# Macaca mulatta PRKCSH, Glucosidase 2 subunit beta

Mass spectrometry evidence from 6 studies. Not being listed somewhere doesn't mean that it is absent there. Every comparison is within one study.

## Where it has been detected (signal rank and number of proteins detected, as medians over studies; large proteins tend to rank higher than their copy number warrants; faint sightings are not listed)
* pituitary gland [rank 270 of 7200 (1 study)]
* adrenal gland [rank 410 of 7100 (1 study)]
* pancreas [rank 410 of 5300 (1 study)]
* ovary [rank 460 of 4400 (1 study)]
* uterus [rank 520 of 4800 (1 study)]
* cecum [rank 630 of 6500 (1 study)]
* thymus [rank 660 of 6800 (1 study)]
* spleen [rank 660 of 6400 (1 study)]
* fallopian tube [rank 660 of 6400 (1 study)]
* thyroid gland [rank 600 of 5000 (1 study)]
* duodenum [rank 660 of 5900 (1 study)]
* liver [rank 600 of 4900 (1 study)]
* stomach [rank 820 of 6600 (1 study)]
* skin of back [rank 760 of 5300 (1 study)]
* ileocecum [rank 780 of 5300 (1 study)]
* kidney [rank 840 of 5900 (1 study)]
* lung [rank 910 of 6200 (1 study)]
* facial skin [rank 720 of 3400 (1 study)]
* aortic arch [rank 870 of 4800 (1 study)]
* carotid artery [rank 840 of 4500 (1 study)]
* cerebrospinal fluid [rank 400 of 750 (1 study)]
* supramarginal gyrus [rank 1200 of 6200 (1 study)]
* frontal pole [rank 1200 of 6000 (1 study)]
* hypothalamus [rank 1200 of 6100 (1 study)]
* superior temporal gyrus [rank 1200 of 6000 (1 study)]
* seminal plasma [rank 650 of 1600 (1 study)]
* hippocampus [rank 1500 of 5800 (1 study)]
* entorhinal cortex [rank 740 of 1300 (1 study)]
* primary visual cortex [rank 730 of 1200 (1 study)]
* femoral artery [rank 1200 of 3500 (1 study)]
* femoral vein [rank 1300 of 3300 (1 study)]
* skeletal muscle [rank 1400 of 2000 (1 study)]
* heart [rank 2000 of 3300 (1 study)]

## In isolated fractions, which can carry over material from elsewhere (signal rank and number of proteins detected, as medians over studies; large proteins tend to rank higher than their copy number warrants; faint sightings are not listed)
* prefrontal cortex, heat-stable fraction [rank 120 of 1200 (1 study)]

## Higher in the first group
* albumin-depleted amniotic fluid from pregnant rhesus macaques; gestation day 110 vs day 85: 1.8× (n=7)
* albumin-depleted amniotic fluid from pregnant rhesus macaques; gestation day 135 vs day 85: 1.7× (n=7)